PE 15-MHDA_18:2

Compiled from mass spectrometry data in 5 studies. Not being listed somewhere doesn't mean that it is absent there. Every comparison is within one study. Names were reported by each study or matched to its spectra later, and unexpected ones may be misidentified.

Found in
blood plasma (Mus musculus) [2 studies]
HT-1080 cells (Homo sapiens) [1 study]
heart (Mus musculus) [1 study]
heart ventricle (Mus musculus) [1 study]

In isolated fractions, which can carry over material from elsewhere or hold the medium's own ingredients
skeletal muscle, mitochondria (Homo sapiens) [1 study]
kidney cortex, mitochondria (Rattus norvegicus) [1 study]

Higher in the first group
severe transverse aortic constriction vs sham surgery, in hearts (ventricles) of adult male FVB/N mice: 1.6x (n=5)
dilated cardiomyopathy vs non-transgenic, both on standard chow, in ventricles of 26-week-old male mice: 1.6x (n=7)

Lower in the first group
alkylglycerol diet vs standard chow, in dilated cardiomyopathy, in blood plasma of 26-week-old male mice: 2x (n=8)